== Uncharacterized protein (GOLGA2) in Equus caballus [ENSECAP00000001286] ==

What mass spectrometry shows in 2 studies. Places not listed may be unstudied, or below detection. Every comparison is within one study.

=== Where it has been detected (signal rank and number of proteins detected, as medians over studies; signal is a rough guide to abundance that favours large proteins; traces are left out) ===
myofibroblasts	#1000 of 3200 (1 study)
left ventricle	#3000 of 4500 (1 study)
left atrium	#3100 of 4500 (1 study)
right ventricle	#3100 of 4600 (1 study)
right atrium	#3200 of 4800 (1 study)